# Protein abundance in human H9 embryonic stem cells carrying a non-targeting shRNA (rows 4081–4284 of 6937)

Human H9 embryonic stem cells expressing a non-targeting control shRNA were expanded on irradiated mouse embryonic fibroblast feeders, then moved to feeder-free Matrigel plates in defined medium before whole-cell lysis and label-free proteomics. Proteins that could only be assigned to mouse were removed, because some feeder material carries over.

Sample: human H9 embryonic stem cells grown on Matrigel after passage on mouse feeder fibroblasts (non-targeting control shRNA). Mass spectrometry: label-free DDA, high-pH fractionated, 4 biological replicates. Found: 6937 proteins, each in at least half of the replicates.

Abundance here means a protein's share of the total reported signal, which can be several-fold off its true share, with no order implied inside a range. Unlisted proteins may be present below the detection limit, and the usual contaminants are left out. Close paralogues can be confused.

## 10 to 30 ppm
* ABCB6
* ACOT1/ACOT2
* AEBP2
* Aga
* ALG11
* ALG13
* ANAPC5
* APOOL
* ARHGAP4
* ATG2A
* ATPAF2
* ATR
* BCL9
* BDH1
* BET1L
* BID
* BRAP
* BRD8
* C11orf54
* CACNA2D2
* CADM1
* Camk2g
* CAND2
* CAP2
* Cbx1
* CCDC71L
* CCDC8
* CENPU
* CETN3
* CIZ1
* CMIP
* CNNM4
* COL26A1
* COL4A2
* COMMD9
* COPS7A
* COX18
* CTNNAL1
* CTSA
* CUX1
* DDB2
* DHRS4/DHRS4L1
* DIPK2A
* DNA2
* DNMBP
* DPH1
* DUS2
* EIF2AK3
* FAM124A
* FARS2
* FBLN1
* FBXL18
* FBXO2
* FBXO7
* FECH
* FSAF1
* FUCA2
* Fzd7
* GALE
* GALNT3
* GGT7
* GK/GK3
* GPC2
* GRB7
* GRK2
* GUK1
* HDHD3
* HEATR5B
* HELZ
* HMGN2
* HNRNPDL
* HOOK3
* HTRA2
* ICE2
* ISCU
* JAM3
* KANSL3
* KIF18B
* L3MBTL3
* LGALS1
* LGALSL
* LRCH4
* LRRC59
* LSM7
* LYPLAL1
* MAEA
* MAP4K4
* Mapk8
* MARCHF5
* MASTL
* MAX
* MBTD1
* MED12
* MED4
* MELK
* MGAT1
* MICALL1
* MIER1
* Mlf2
* MLYCD
* MPZL1
* MRPL54
* MSTO1
* MTO1
* MTX3
* MUTYH
* NADK
* NBEA
* NDUFA3
* NDUFB4
* NDUFC2/NDUFC2-KCTD14
* NOPCHAP1
* NPC2
* NSUN4
* NUDT15
* OBI1
* OSBPL11
* OSBPL3
* P3H4
* PARP2
* PARVA
* PDCD2
* PDE5A
* PDSS2
* PEX3
* PIGO
* POGLUT1
* POLG2
* POLR3E
* POLR3G
* PPP1R12C
* PRKAA1
* PTPRA
* PTPRJ
* R3HDM1
* RAB4A
* RABEP1
* RABGGTA
* RAD18
* RAD54L2
* Rap2a
* RB1CC1
* RFT1
* RIGI
* RIOK1
* RLF
* RMI1
* RNASET2
* RNF138
* Rpl37a
* Rps29
* SAP130
* SBF1
* SENP1
* SHTN1
* SLAIN1
* SLC25A12
* SLC25A15
* SLC39A6
* SMG5
* SPNS1
* Ssbp3/Ssbp2
* ST14
* STAM2
* STX12
* Syt2
* TBC1D17
* TBC1D22B
* TBK1
* TENM3
* TMEM126A
* TMEM259
* TONSL
* TPBG
* TPMT
* TUBGCP6
* TWNK
* TYRO3
* UBE2T
* UBE2Z
* UBL7
* UPP1
* USP32
* USP42
* UST
* VAV2
* VKORC1L1
* VPS11
* WASHC4
* WDFY3
* WDR7
* WDR89
* WWC3
* XRN1
* XXYLT1
* XYLT2
* YIPF6
* YTHDC1
* ZBTB39
* ZDHHC20
* ZFAND5
* ZNF451
* ZNF724
* ZYG11B